# Sus scrofa TPR, Nucleoprotein TPR [F1S300]

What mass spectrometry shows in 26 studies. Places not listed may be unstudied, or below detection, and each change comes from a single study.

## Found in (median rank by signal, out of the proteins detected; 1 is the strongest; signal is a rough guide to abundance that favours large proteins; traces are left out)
- endometrium	no. 92 of 5100 (1 study)
- granulosa cells	no. 240 of 3700 (2 studies, 47 to 420)
- anterior pituitary cells	no. 340 of 6400 (1 study)
- peripheral blood mononuclear cells	no. 250 of 2800 (1 study)
- longissimus dorsi muscle	no. 430 of 5100 (1 study)
- left atrium	no. 530 of 5200 (1 study)
- left ventricle	no. 560 of 5000 (1 study)
- right atrium	no. 580 of 5200 (1 study)
- right ventricle	no. 580 of 5000 (1 study)
- kidney	no. 640 of 3300 (1 study)
- airway leukocytes	no. 580 of 2400 (1 study)
- pancreatic ductal organoids	no. 1300 of 8300 (1 study)
- lung lower lobe	no. 890 of 3200 (1 study)
- lung upper lobe	no. 900 of 2900 (1 study)
- ileum	no. 1100 of 3300 (1 study)
- jejunum	no. 1100 of 3500 (1 study)
- IPEC-J2 cells (Sus scrofa with Salmonella enterica)	no. 920 of 2100 (1 study)
- cerebral cortex	no. 1500 of 4600 (1 study)
- pancreas	no. 1800 of 6500 (2 studies, 1500 to 2200)
- lung	no. 1500 of 4200 (2 studies, 700 to 2400)
- duodenum	no. 1400 of 3500 (1 study)
- heart left ventricle	no. 1400 of 3500 (1 study)
- lung	no. 1300 of 2800 (2 studies, 640 to 1900)
- IPEC-J2 cells	no. 1100 of 2000 (1 study)
- liver	no. 1900 of 5600 (1 study)
- breast	no. 1200 of 2200 (1 study)
- proximal colon	no. 1500 of 3500 (1 study)
- heart	no. 1300 of 2400 (1 study)
- vocal fold	no. 1100 of 1600 (1 study)
- distal colon	no. 1500 of 3200 (1 study)
- fermented sausage (Sus scrofa with Lactococcus lactis)	no. 1200 of 1900 (1 study)
- cecum	no. 1800 of 3500 (1 study)
- caudate nucleus	no. 2200 of 5100 (1 study)
- stomach fundus	no. 1500 of 2400 (1 study)
- stomach pylorus	no. 1800 of 3000 (1 study)
- pituitary gland	no. 3000 of 6400 (1 study)

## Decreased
- longissimus dorsi muscle of large-body Lijiang pigs; 6 months vs 0 months old, large-body Lijiang pigs: 2.1x (n=3)